**NTE1 (Lysophospholipase NTE1), Saccharomyces cerevisiae**

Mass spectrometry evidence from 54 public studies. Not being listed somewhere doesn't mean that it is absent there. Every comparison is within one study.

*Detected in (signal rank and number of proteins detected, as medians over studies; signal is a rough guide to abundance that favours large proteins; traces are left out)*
- cultured cells  #1900 of 3700 (42 studies, middle half 1300 to 2300)

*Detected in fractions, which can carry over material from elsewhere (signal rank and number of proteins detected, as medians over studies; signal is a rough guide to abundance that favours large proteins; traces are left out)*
- cultured cells, ER membranes, Elo3 immunoisolation  #54 of 2100 (1 study)
- cultured cells, ER membranes, Rtn1 immunoisolation  #88 of 1600 (1 study)
- cultured cells, carbonate-washed membranes  #320 of 2900 (1 study)
- cultured cells, nucleus  #410 of 3400 (1 study)
- cultured cells, vacuolar membrane  #460 of 2600 (1 study)
- cultured cells, vacuoles  #340 of 1200 (1 study)
- cultured cells, chromatin  #780 of 4000 (1 study)
- cultured cells, crude membranes  #750 of 3500 (1 study)
- cultured cells, insoluble fraction  #730 of 3300 (1 study)

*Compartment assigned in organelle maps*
- endoplasmic reticulum  yeast cells

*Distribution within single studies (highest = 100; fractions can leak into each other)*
- fractions of cultured cells: ER membranes, Rtn1 immunoisolation 100, carbonate-washed membranes 18, crude membranes 8, whole 4
- fractions of cultured cells: 3,000 g pellet 100, 1,000 g pellet 97, 6,000 g pellet 82, 12,000 g pellet 58, down to cytosol 7

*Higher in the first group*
- mitochondria isolated from Saccharomyces cerevisiae YPH499 cells | 37 °C vs 23 °C in wild type | 1.5× (n=4)

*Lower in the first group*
- Saccharomyces cerevisiae cells | Hsf1 depletion with Msn2/Msn4 deletion vs wild type, at 37 °C for 60 min | 1.6× (n=3)
- clarified lysate of Saccharomyces cerevisiae BY4742 cells from log-phase culture | desiccated and rehydrated soluble fraction vs total lysate | 1.9× (n=3)

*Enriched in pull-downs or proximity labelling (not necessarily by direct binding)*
- anti-ALFA pull-downs from Saccharomyces cerevisiae cells | ALFA-tagged Lcb1 pull-down vs untagged control pull-down | 2.3× (n=3)
- anti-ALFA pull-downs from Saccharomyces cerevisiae cells | ALFA-tagged Lcb1 lacking transmembrane helix 1 pull-down vs untagged control pull-down | 2.4× (n=3)

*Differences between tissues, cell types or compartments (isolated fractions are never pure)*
- Saccharomyces cerevisiae cells expressing Elo3 bait grown in SCD complete medium | Elo3-isolated ER membranes vs whole cell lysate | 20× higher (n=3)
- Saccharomyces cerevisiae cells expressing Rtn1 bait grown in SCD complete medium | Rtn1-isolated ER membranes vs whole cell lysate | 19× higher (n=3)

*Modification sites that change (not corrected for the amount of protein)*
- S300 phosphorylation (Q04958): Saccharomyces cerevisiae BY4741 cells | starvation vs exponential growth | 4.5× lower (n=2)
- S601 phosphorylation (Q04958): Saccharomyces cerevisiae cells grown in synthetic dextrose complete medium | rapamycin for 1 h vs untreated, in npr1 deletion cells | 1.9× higher (n=3)
- S609 phosphorylation (Q04958): Saccharomyces cerevisiae wild-type cells grown in synthetic dextrose complete medium | nitrogen starvation vs exponential growth, wild type | 3.4× higher (n=6)
- S631 phosphorylation (Q04958): Saccharomyces cerevisiae cells grown in synthetic dextrose complete medium | rapamycin for 1 h vs untreated, in npr1 deletion cells | 1.9× higher (n=3)
- S632 phosphorylation (Q04958): Saccharomyces cerevisiae cells grown in SD medium | 8 days of starvation vs exponential growth, both untreated | quantified only in exponential untreated (n=3)
- S632 phosphorylation (Q04958): Saccharomyces cerevisiae cells grown in SD medium | heat shock vs exponential growth, both untreated | quantified only in exponential untreated (n=3)
- S634 phosphorylation (Q04958): Saccharomyces cerevisiae cells grown in SD medium | 8 days of starvation vs exponential growth, both untreated | 4.4× lower (n=3)
- S634 phosphorylation (Q04958): Saccharomyces cerevisiae cells grown in SD medium | heat shock vs exponential growth, both untreated | 3.3× lower (n=3)
- S634 phosphorylation (Q04958): Saccharomyces cerevisiae BY4741 cells | starvation vs exponential growth | 12× lower (n=2)
- S648 phosphorylation (Q04958): Saccharomyces cerevisiae wild-type cells grown in synthetic dextrose complete medium | nitrogen starvation vs exponential growth, wild type | 1.5× higher (n=6)
- S670 phosphorylation (Q04958): Saccharomyces cerevisiae wild-type cells grown in synthetic dextrose complete medium | nitrogen starvation vs exponential growth, wild type | 1.8× higher (n=6)
- S670 phosphorylation (Q04958): Saccharomyces cerevisiae BY4741 cells | starvation vs exponential growth | 3.2× higher (n=2)
- S680 phosphorylation (Q04958): Saccharomyces cerevisiae cells grown in synthetic dextrose complete medium | rapamycin for 1 h vs untreated, in npr1 deletion cells | 1.6× lower (n=3)
- S680 phosphorylation (Q04958): Saccharomyces cerevisiae wild-type cells grown in synthetic dextrose complete medium | nitrogen starvation vs exponential growth, wild type | 2.4× lower (n=6)
- S739 phosphorylation (Q04958): Saccharomyces cerevisiae cells grown in synthetic dextrose complete medium | rapamycin for 1 h vs untreated, in npr1 deletion cells | 1.6× lower (n=3)